== Targeted plasma phospholipids in EGFR wild-type non-small cell lung cancer versus healthy adults ==

Blood plasma from treatment-naive non-small cell lung cancer patients whose tumours lack EGFR mutations was compared with plasma from healthy adults. A small targeted panel of phospholipid species was quantified against an isotope-labelled PC standard. Blood was collected into tubes designed to stabilise cell-free DNA, so that the same plasma could also be tested for tumour EGFR mutations.

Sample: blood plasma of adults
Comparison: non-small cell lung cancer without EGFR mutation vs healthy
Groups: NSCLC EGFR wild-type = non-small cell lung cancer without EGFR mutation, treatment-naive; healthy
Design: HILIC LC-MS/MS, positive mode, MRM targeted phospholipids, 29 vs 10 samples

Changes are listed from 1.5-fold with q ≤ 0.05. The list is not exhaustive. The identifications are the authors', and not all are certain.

Of 7 compounds compared, none was higher and 1 lower in “NSCLC EGFR wild-type” than in “healthy”.

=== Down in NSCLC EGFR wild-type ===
{"compound": "PS 18:0_18:2", "fold": "1.7-fold", "consistent replicates": "25/29", "q": 0.01}

PS 18:0_18:2 is lower in the patients. Only a few lipids were measured, so this is not a survey of the plasma lipidome. Phosphatidylserine in plasma partly comes from membranes exposed by activated platelets and blood cells, and patients and controls may differ in age, diet and other factors besides the cancer.